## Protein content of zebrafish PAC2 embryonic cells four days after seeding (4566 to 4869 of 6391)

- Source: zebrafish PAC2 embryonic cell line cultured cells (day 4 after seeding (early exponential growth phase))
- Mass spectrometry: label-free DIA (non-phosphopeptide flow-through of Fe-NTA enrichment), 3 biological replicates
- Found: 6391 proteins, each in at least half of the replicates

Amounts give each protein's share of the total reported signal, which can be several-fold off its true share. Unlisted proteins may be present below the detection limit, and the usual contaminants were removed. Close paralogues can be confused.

4566. Plasma retinol-binding protein II (rbp4): 24 ppm
4567. Exonuclease 3'-5' domain-containing 3 (exd3): 24 ppm
4568. Macrosialin (cd68): 24 ppm
4569. Inactive tyrosine-protein kinase 7a (ptk7a): 24 ppm
4570. Transforming growth factor-beta receptor-associated protein 1 homolog (tgfbrap1): 24 ppm
4571. UDP glucuronosyltransferase 5 family, polypeptide C2 (ugt5c2): 24 ppm
4572. Nucleoside diphosphate-linked moiety X motif 6 (nudt6): 24 ppm
4573. Vacuolar protein sorting-associated protein 52 homolog (vps52): 24 ppm
4574. NADH dehydrogenase [ubiquinone] iron-sulfur protein 4, mitochondrial (ndufs4): 24 ppm
4575. DNA-directed RNA polymerases I, II, and III subunit RPABC1 (polr2eb): 24 ppm
4576. Glia maturation factor (gmfb): 24 ppm
4577. AT-rich interactive domain-containing protein 1A isoform X1 (arid1aa): 24 ppm
4578. beta-N-acetylhexosaminidase (hexd): 24 ppm
4579. Bloodthirsty-related gene family, member 31 (btr31): 24 ppm
4580. Glucosylceramidase (gba1): 24 ppm
4581. Lectin, mannose-binding 2-like b (lman2lb): 24 ppm
4582. Protein GPR107 isoform X1 (gpr107): 24 ppm
4583. Splicing factor 3B subunit 6 (sf3b6): 24 ppm
4584. Charged multivesicular body protein 2a (chmp2a): 24 ppm
4585. Reactive oxygen species modulator 1 (romo1): 24 ppm
4586. Interferon-induced protein with tetratricopeptide repeats 12 (ifit12): 24 ppm
4587. A0A8M2BLR5: 24 ppm
4588. GPALPP motifs-containing protein 1 (gpalpp1): 24 ppm
4589. Interferon-induced protein 44-like (ifi44a1): 24 ppm
4590. Lymphocyte antigen 75 (ly75): 24 ppm
4591. Abasic site processing protein HMCES (hmces): 24 ppm
4592. A0A8M9P5P1: 24 ppm
4593. Disco-interacting protein 2 homolog C isoform X7 (dip2ca): 24 ppm
4594. Leucine-rich repeat-containing protein 57 (lrrc57): 24 ppm
4595. Helicase-like transcription factor (hltf): 24 ppm
4596. Syndetin isoform X2 (vps50): 24 ppm
4597. RNA ligase 1 (zgc:103499): 24 ppm
4598. Bromodomain-containing protein 8 (brd8b): 24 ppm
4599. Roundabout homolog 1 isoform 3 precursor (robo1): 24 ppm
4600. MICOS complex subunit mic25a (chchd6a): 24 ppm
4601. AT-rich interactive domain-containing protein 1A (arid1ab): 24 ppm
4602. CD276 antigen homolog (si:dkey-208m12.2): 24 ppm
4603. Small ribosomal subunit protein bS6m (mrps6): 24 ppm
4604. p21-activated protein kinase-interacting protein 1-like (pak1ip1): 24 ppm
4605. Vacuolar protein sorting-associated protein 28 homolog (vps28): 24 ppm
4606. Adenylate cyclase-inhibiting G alpha protein (gnai3): 24 ppm
4607. Testis specific protein Y-linked isoform X1 (tspy): 24 ppm
4608. Organic cation transporter-like protein 2 (slc67a1): 24 ppm
4609. Aryl hydrocarbon receptor nuclear translocator-like 2 (bmal2): 24 ppm
4610. Guanine nucleotide-binding protein G(s) subunit alpha (gnas): 24 ppm
4611. 2-aminoethanethiol (Cysteamine) dioxygenase B (adob): 24 ppm
4612. Iron-sulfur cluster transfer protein NUBPL (nubpl): 24 ppm
4613. Wings apart-like protein homolog (wapla): 24 ppm
4614. Protein kish-A (tmem167a): 24 ppm
4615. Oxidoreductase NAD-binding domain-containing protein 1 (oxnad1): 24 ppm
4616. Succinate dehydrogenase [ubiquinone] cytochrome b small subunit B, mitochondrial (sdhdb): 24 ppm
4617. DNA-directed RNA polymerase III subunit RPC5 (polr3e): 24 ppm
4618. Esterase OVCA2 (ovca2): 24 ppm
4619. Zgc:66407 (znf277): 24 ppm
4620. 5'-AMP-activated protein kinase subunit beta-1a (prkab1a): 24 ppm
4621. BRISC complex subunit abraxas 2 (abraxas2): 24 ppm
4622. Lysosomal acid phosphatase (acp2): 24 ppm
4623. Follistatin-related protein 1 (fstl1b): 24 ppm
4624. Nuclear envelope pore membrane protein POM 121 (pom121): 24 ppm
4625. Family with sequence similarity 207 member A (slx9): 24 ppm
4626. SUN domain-containing protein 2 (sun2): 24 ppm
4627. U6 snRNA-associated Sm-like protein LSm6 (lsm6): 24 ppm
4628. Actin-related protein 2-A (actr2a): 24 ppm
4629. GATA zinc finger domain-containing protein 1 (gatad1): 24 ppm
4630. Rho GTPase-activating protein 5 (arhgap5): 24 ppm
4631. Dehydrogenase/reductase SDR family member 12 (dhrs12): 24 ppm
4632. AP-5 complex subunit mu-1 (ap5m1): 24 ppm
4633. A0A8M2BJF5: 23 ppm
4634. Rab5 GDP/GTP exchange factor isoform X6 (rabgef1): 23 ppm
4635. Cytochrome P450, family 2, subfamily AE, polypeptide 1 (cyp2ae1): 23 ppm
4636. ATP-dependent zinc metalloprotease YME1L1 (yme1l1a): 23 ppm
4637. Solute carrier family 4 member 11 (slc4a11): 23 ppm
4638. Microprocessor complex subunit DGCR8 (dgcr8): 23 ppm
4639. Protein TANC1 isoform X2 (tanc1a): 23 ppm
4640. Probable fructose-2,6-bisphosphatase TIGAR A (tigara): 23 ppm
4641. Deoxyribonuclease (dnase1l1): 23 ppm
4642. Mitochondrial import inner membrane translocase subunit Tim29 (timm29): 23 ppm
4643. Signal transducing adapter molecule 2 (stam2): 23 ppm
4644. Neurochondrin (ncdn): 23 ppm
4645. N-lysine methyltransferase SMYD2-A (smyd2a): 23 ppm
4646. Beta-1,4-galactosyltransferase (b4galt1l): 23 ppm
4647. Uncharacterized protein si:dkey-187a12.4 isoform X1 (si:dkey-187a12.4): 23 ppm
4648. Ubiquitin carboxyl-terminal hydrolase 16 (usp16): 23 ppm
4649. Nuclear factor 1 (nfic): 23 ppm
4650. Exostosin-like 3 (extl3): 23 ppm
4651. tRNA (adenine(58)-N(1))-methyltransferase catalytic subunit TRMT61A (trmt61a): 23 ppm
4652. Zgc:92512 (mob2a): 23 ppm
4653. Fam114a1 protein (fam114a1): 23 ppm
4654. A0A8M6YT80: 23 ppm
4655. Transmembrane protein 70 (tmem70): 23 ppm
4656. NADH-ubiquinone oxidoreductase chain 4 (mt-nd4): 23 ppm
4657. RNA-binding protein Musashi homolog 2 (msi2a): 23 ppm
4658. Protein YIF1B (yif1b): 23 ppm
4659. Ashwin (im:6907446): 23 ppm
4660. Regucalcin (rgn): 23 ppm
4661. Dynamin-1-like protein (si:dkey-32e23.4): 23 ppm
4662. Homeobox protein cut-like (cux1a): 23 ppm
4663. GRIP1-associated protein 1 isoform X1 (gripap1): 23 ppm
4664. RAD50-interacting protein 1 (rint1): 23 ppm
4665. PNKD metallo-beta-lactamase domain-containing (pnkd): 23 ppm
4666. tRNA(His) guanylyltransferase (thg1l): 23 ppm
4667. CDC42 effector protein (Rho GTPase-binding) 5 (cdc42ep5): 23 ppm
4668. Exostosin-2 (ext2): 23 ppm
4669. DNA-directed RNA polymerases I and III subunit RPAC2 (polr1d): 23 ppm
4670. Splicing factor, suppressor of white-apricot homolog (sfswap): 23 ppm
4671. Growth factor receptor-bound protein 10 isoform X1 (grb10b): 23 ppm
4672. Discoidin, CUB and LCCL domain-containing protein 1 (si:dkey-34d22.1): 23 ppm
4673. Sorting nexin-14 (snx14): 23 ppm
4674. Si:dkey-46g23.1 (tnrc6bb.1): 23 ppm
4675. NADP-retinol dehydrogenase (rdh12l): 23 ppm
4676. Tyrosine 3-monooxygenase/tryptophan 5-monooxygenase activation protein, theta polypeptide a (ywhaqa): 23 ppm
4677. Non-histone chromosomal protein HMG-14A-like (hmgn1a): 23 ppm
4678. Regulating synaptic membrane exocytosis protein 3 (rims3): 23 ppm
4679. Uncharacterized protein KIAA0040 (kiaa0040): 23 ppm
4680. Phosphatidylinositol 4-kinase type 2-beta (pi4k2b): 23 ppm
4681. Serine/threonine-protein kinase RIO3 (riok3): 23 ppm
4682. Leucine zipper protein 1 (luzp1): 23 ppm
4683. Coatomer subunit zeta (copz2): 23 ppm
4684. DENN domain-containing protein 1A isoform X2 (dennd1a): 23 ppm
4685. Cohesin subunit SA (stag1b): 23 ppm
4686. Collagen type XI alpha-1b (col11a1b): 23 ppm
4687. E3 ubiquitin-protein ligase KCMF1 (kcmf1): 23 ppm
4688. DNA-directed RNA polymerase I subunit RPA49 (polr1e): 23 ppm
4689. Laminin subunit gamma-1 (lamc1): 23 ppm
4690. Glycerate kinase (glyctk): 23 ppm
4691. GH3 domain-containing (ghdc): 23 ppm
4692. Tyrosyl-DNA phosphodiesterase 1 (tdp1): 23 ppm
4693. A0A8M6Z6T9: 23 ppm
4694. Phosphatidylinositol-4,5-bisphosphate 4-phosphatase (pip4p2): 23 ppm
4695. Protein SERAC1 (serac1): 23 ppm
4696. YTH domain-containing family protein (ythdc1): 23 ppm
4697. Mbd2 protein (mbd2): 23 ppm
4698. Mucin-4 (prr36a): 23 ppm
4699. DENN domain-containing protein 2A (si:dkey-82f1.1): 23 ppm
4700. Si:dkey-56m19.5 (si:dkey-56m19.5): 23 ppm
4701. Receptor expression-enhancing protein (reep3a): 23 ppm
4702. Nuclear receptor subfamily 2 group F member 6 (nr2f6b): 23 ppm
4703. A0A8M6Z447: 23 ppm
4704. Outer mitochondrial transmembrane helix translocase (atad1a): 23 ppm
4705. Hint2 protein (hint2): 23 ppm
4706. Zinc finger protein 654 (znf654): 23 ppm
4707. Gem (Nuclear organelle) associated protein 4 (gemin4): 23 ppm
4708. Ribosome-recycling factor, mitochondrial (mrrf): 23 ppm
4709. Transcription factor E3b isoform X4 (tfe3b): 23 ppm
4710. ADP-ribosylation factor-like 6 interacting protein (arl6ip1): 23 ppm
4711. Thyroid hormone receptor-associated protein 3b (thrap3b): 23 ppm
4712. Protocadherin-15 (pcdh15a): 23 ppm
4713. Transcription initiation factor TFIID subunit 2 (taf2): 22 ppm
4714. Gamma-soluble NSF attachment protein (napga): 22 ppm
4715. Succinate-semialdehyde dehydrogenase (aldh5a1): 22 ppm
4716. Leucine rich adaptor protein 1 (lurap1): 22 ppm
4717. A4FVI7: 22 ppm
4718. Zinc finger CCCH domain-containing protein 4 (zc3h4): 22 ppm
4719. General transcription factor IIH subunit 3 (gtf2h3): 22 ppm
4720. Cytosolic carboxypeptidase 1 (agtpbp1): 22 ppm
4721. Attractin (atrn): 22 ppm
4722. Cap-specific mRNA (nucleoside-2'-O-)-methyltransferase 1 (cmtr1): 22 ppm
4723. Membrane-bound transcription factor site-1 protease (mbtps1): 22 ppm
4724. Pum-like protein (pum2): 22 ppm
4725. Tyrosine-protein phosphatase non-receptor type 12 (ptpn12): 22 ppm
4726. Dedicator of cytokinesis 5 (dock5): 22 ppm
4727. Frizzled class receptor 1 (fzd1): 22 ppm
4728. Leucine-rich repeat-containing 8 VRAC subunit Da (lrrc8da): 22 ppm
4729. DNA methyltransferase 1-associated protein 1 (dmap1): 22 ppm
4730. TBC1 domain family member 13 (tbc1d13): 22 ppm
4731. Heat shock protein beta-1 (hspb1): 22 ppm
4732. Protein phosphatase 1L (ppm1la): 22 ppm
4733. pre-mRNA 3' end processing protein WDR33 (wdr33): 22 ppm
4734. ADP-ribosylation factor guanine nucleotide-exchange factor 1 (brefeldin A-inhibited) (arfgef1): 22 ppm
4735. Vacuolar protein-sorting-associated protein 25 (vps25): 22 ppm
4736. Pleckstrin homology domain-containing family F member 2 (plekhf2): 22 ppm
4737. N-terminal kinase-like protein (scyl1): 22 ppm
4738. DNA replication complex GINS protein PSF3 (gins3): 22 ppm
4739. Eukaryotic translation initiation factor 4E nuclear import factor 1 (eif4enif1): 22 ppm
4740. Biogenesis of lysosome-related organelles complex 1 subunit 4 (bloc1s4): 22 ppm
4741. G patch domain-containing 1 (gpatch1): 22 ppm
4742. Interferon-induced protein 44-like isoform X1 (ifi44f3): 22 ppm
4743. Secernin-3 (scrn3): 22 ppm
4744. Splicing factor 3B subunit 4 (sf3b4): 22 ppm
4745. BTB/POZ domain-containing protein KCTD5 isoform X1 (kctd17): 22 ppm
4746. HIG1 domain family member 2A, mitochondrial (higd2a): 22 ppm
4747. Serine--tRNA ligase, mitochondrial (sars2): 22 ppm
4748. Autophagy protein 5 (atg5): 22 ppm
4749. mitogen-activated protein kinase kinase kinase (map3k15): 22 ppm
4750. Nuclear transport factor 2 (nutf2l): 22 ppm
4751. tRNA pseudouridine synthase Pus10 (pus10): 22 ppm
4752. LHFPL tetraspan subfamily member 6 protein (lhfpl6): 22 ppm
4753. Nucleotide exchange factor SIL1 (sil1): 22 ppm
4754. Membrane-associated phosphatidylinositol transfer protein 3 (pitpnm3): 22 ppm
4755. General transcription factor IIE subunit 1 (gtf2e1): 22 ppm
4756. ATP-binding cassette sub-family D member 3b (abcd3b): 22 ppm
4757. Kinase D-interacting substrate of 220 kDa B (kidins220b): 22 ppm
4758. Zinc-regulated GTPase metalloprotein activator 1 (zng1): 22 ppm
4759. Reticulocalbin 3, EF-hand calcium binding domain (rcn3): 22 ppm
4760. EARP-interacting protein homolog (eipr1): 22 ppm
4761. Protein-L-isoaspartate O-methyltransferase (pcmtl): 22 ppm
4762. Fatty-acid amide hydrolase 1 (faah): 22 ppm
4763. Metaxin (mtx1a): 22 ppm
4764. ATP-dependent RNA helicase SUPV3L1, mitochondrial (supv3l1): 22 ppm
4765. FAST kinase domain-containing protein 5, mitochondrial isoform X2 (fastkd5): 22 ppm
4766. KAT8 regulatory NSL complex subunit 2 (kansl2): 22 ppm
4767. RNA helicase (mov10a): 22 ppm
4768. CTD small phosphatase-like protein 2-A (ctdspl2a): 22 ppm
4769. A0A8M3AX02: 22 ppm
4770. Protein tyrosine phosphatase, non-receptor type 23, b (ptpn23b): 22 ppm
4771. TGF-beta receptor type-2 (tgfbr2b): 22 ppm
4772. Essential MCU regulator, mitochondrial (smdt1b): 22 ppm
4773. tRNA (guanine-N(7)-)-methyltransferase non-catalytic subunit wdr4 (wdr4): 22 ppm
4774. Calcipressin-2 (rcan2): 22 ppm
4775. A0A8M2BLY6: 22 ppm
4776. m7GpppN-mRNA hydrolase (dcp2): 22 ppm
4777. Probable D-lactate dehydrogenase, mitochondrial (ldhd): 22 ppm
4778. Probable helicase with zinc finger domain (helz): 22 ppm
4779. ATP-dependent RNA helicase DDX55 (ddx55): 22 ppm
4780. Flotillin (flot2b): 22 ppm
4781. Low density lipoprotein-related protein 6 (lrp5): 22 ppm
4782. A0A8M2BJB1: 22 ppm
4783. Lysyl oxidase homolog 2B (loxl2b): 22 ppm
4784. Coiled-coil domain-containing protein 80 (ccdc80): 22 ppm
4785. A0A8M9PQG3: 22 ppm
4786. Ceramide synthase 2a (cers2a): 22 ppm
4787. Palmitoyl-protein thioesterase ABHD10, mitochondrial (abhd10a): 22 ppm
4788. Protein HTATIP2 (htatip2): 22 ppm
4789. Histone deacetylase (hdac4): 22 ppm
4790. BCL2-associated athanogene 3 (bag3): 22 ppm
4791. High affinity cationic amino acid transporter 1b (slc7a1b): 22 ppm
4792. Dynamin-binding protein (dnmbp): 22 ppm
4793. Luc7-like protein 3 isoform 1 (luc7l3): 22 ppm
4794. A0A8M3AUX4: 22 ppm
4795. non-specific serine/threonine protein kinase (mast3a): 22 ppm
4796. U6 snRNA-associated Sm-like protein LSm1 (lsm1): 22 ppm
4797. LIM domain 7b (lmo7b): 22 ppm
4798. BAG family molecular chaperone regulator 1 (bag1): 22 ppm
4799. Transcription factor MafK isoform X1 (mafk): 22 ppm
4800. Derlin (derl2): 22 ppm
4801. Methylmalonic aciduria type A protein, mitochondrial (mmaa): 22 ppm
4802. Uncharacterized protein isoform X1 (wu:fb93h01): 22 ppm
4803. Splicing factor 45 (rbm17): 22 ppm
4804. DNA polymerase beta (polb): 22 ppm
4805. Ena/VASP-like protein (evla): 22 ppm
4806. DnaJ homolog subfamily C member 17 (dnajc17): 22 ppm
4807. Metalloproteinase inhibitor 2 (timp2a): 22 ppm
4808. thiopurine S-methyltransferase (tpmt.2): 22 ppm
4809. Sodium/hydrogen exchanger (slc9a6a): 22 ppm
4810. BTB/POZ domain-containing protein KCTD6 (kctd6): 22 ppm
4811. Pyridoxal kinase (pdxka): 22 ppm
4812. N-sulfoglucosamine sulfohydrolase (sulfamidase) (sgsh): 22 ppm
4813. Vigilin (hdlbpb): 22 ppm
4814. Protein kinase C (prkcq): 22 ppm
4815. Adenylyltransferase and sulfurtransferase MOCS3 (mocs3): 22 ppm
4816. E3 ubiquitin-protein ligase TRAF7 (traf7): 22 ppm
4817. Protein-L-isoaspartate(D-aspartate) O-methyltransferase (pcmt): 22 ppm
4818. DNA repair protein RAD50 (rad50): 21 ppm
4819. Dual specificity protein phosphatase 12 (dusp12): 21 ppm
4820. von Willebrand factor A domain-containing protein 5A (LOC103909810): 21 ppm
4821. trans-L-3-hydroxyproline dehydratase (l3hypdh): 21 ppm
4822. TOX high mobility group box family member 4-A (tox4a): 21 ppm
4823. Threonine synthase-like 2 (thnsl2): 21 ppm
4824. Vam6/Vps39-like protein isoform X2 (vps39): 21 ppm
4825. Mitochondrial adenyl nucleotide antiporter SLC25A23 isoform X4 (slc25a23a): 21 ppm
4826. Rho GTPase-activating protein 17 (arhgap17a): 21 ppm
4827. A0A8M1RMB4: 21 ppm
4828. Mitochondrial Rho GTPase 2 (rhot2): 21 ppm
4829. Uncharacterized protein isoform X1 (si:ch211-245h14.1): 21 ppm
4830. Forkhead box protein K2 (foxk2a): 21 ppm
4831. Krueppel-like factor 12a (klf12a): 21 ppm
4832. phosphoinositide 5-phosphatase (inpp5b): 21 ppm
4833. A0A8M9P0C3: 21 ppm
4834. Oligophrenin 1 (ophn1): 21 ppm
4835. A0A8N7T6Q4: 21 ppm
4836. Transcription factor (tfdp1a): 21 ppm
4837. Cytochrome b5 type B (cyb5b): 21 ppm
4838. Major facilitator superfamily domain-containing protein 10 (slc75a1): 21 ppm
4839. Zinc finger and BTB domain-containing protein 20 (zbtb20): 21 ppm
4840. WASH complex subunit 1 (washc1): 21 ppm
4841. NAD(P)H dehydrogenase [quinone] 1 (nqo1): 21 ppm
4842. Mitochondrial fission regulator 1-like (mtfr1l): 21 ppm
4843. Ribosomal protein S6 kinase (rps6kb1a): 21 ppm
4844. Mitofusin-2 (mfn2): 21 ppm
4845. ENSBTAP00000001674: 21 ppm
4846. Cytoplasmic protein (nck2b): 21 ppm
4847. Lysophosphatidylcholine acyltransferase 1 (lpcat1): 21 ppm
4848. Cytochrome c oxidase subunit 1 (mt-co1): 21 ppm
4849. A0A8M6Z0G5: 21 ppm
4850. Plexin domain containing 2 (plxdc2b): 21 ppm
4851. DnaJ homolog subfamily C member 3 (dnajc3a): 21 ppm
4852. GATOR1 complex protein DEPDC5 isoform X5 (depdc5): 21 ppm
4853. Elongator complex protein 2 (elp2): 21 ppm
4854. Phospholipid scramblase (si:ch211-71m22.1): 21 ppm
4855. Zinc transporter 6 (slc30a6): 21 ppm
4856. Microtubule-associated protein RP/EB family member 1 (mapre1a): 21 ppm
4857. L-dopachrome tautomerase (dct): 21 ppm
4858. Signal-induced proliferation-associated 1-like protein 1 isoform X4 (sipa1l1): 21 ppm
4859. Acyl-coenzyme A oxidase (acoxl): 21 ppm
4860. CCR4-NOT transcription complex subunit 3 (cnot3a): 21 ppm
4861. EEF1A lysine methyltransferase 2 (eef1akmt2): 21 ppm
4862. receptor protein-tyrosine kinase (epha4a): 21 ppm
4863. Integrase catalytic domain-containing protein (LOC101883771): 21 ppm
4864. Peflin (pef1): 21 ppm
4865. Family with sequence similarity 49 member A (fam49a): 21 ppm
4866. E3 ubiquitin-protein ligase NRDP1 (rnf41): 21 ppm
4867. A0A8M9Q3V3: 21 ppm
4868. Coiled-coil domain-containing protein 93 (ccdc93): 21 ppm
4869. protein kinase C (pkn1a): 21 ppm